Title: Drosophila melanogaster Klc (Kinesin light chain)

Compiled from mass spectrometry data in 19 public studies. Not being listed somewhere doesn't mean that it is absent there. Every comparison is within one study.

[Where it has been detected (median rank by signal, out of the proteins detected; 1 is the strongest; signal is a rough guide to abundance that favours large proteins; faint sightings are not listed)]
• preblastoderm embryo extract — #290 of 2500 (1 study)
• prepupa — #840 of 6900 (1 study)
• embryo — #420 of 1600 (1 study)
• S2R+ cells — #710 of 4200 (1 study)
• testis — #920 of 5700 (1 study)
• head — #1000 of 4600 (4 studies, 330 to 1400)
• whole body — #1100 of 4900 (2 studies, 250 to 1900)
• midgut — #850 of 2400 (1 study)
• larva — #1300 of 5100 (2 studies, 850 to 1800)
• S2 cells (Drosophila melanogaster with Cricket paralysis virus) — #780 of 1400 (1 study)
• S2 cells — #780 of 1400 (1 study)
• female reproductive tract — #1100 of 1700 (1 study)
• flight muscle — #1400 of 2200 (1 study)

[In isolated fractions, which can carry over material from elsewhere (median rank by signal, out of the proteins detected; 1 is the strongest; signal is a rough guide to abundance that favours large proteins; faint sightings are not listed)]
• brain, mitochondria — #570 of 2000 (1 study)

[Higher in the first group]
• P. entomophila infection (16 h) vs uninfected [dissected guts of adult female Drosophila melanogaster]: 1.7× (n=5)
• salm knockdown vs wild type [indirect flight muscles of adult Drosophila melanogaster]: 1.9× (n=2)

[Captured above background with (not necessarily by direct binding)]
• active TurboID-Rab2 Q65L vs inactive TurboID-Rab2 S20N [streptavidin pull-downs of biotinylated proteins from flies with pan-neuronal expression of TurboID-Rab2]: 4.3× (n=4)

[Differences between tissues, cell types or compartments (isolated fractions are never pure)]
• jump muscle vs flight muscle [Drosophila melanogaster]: 1.4× higher (n=2)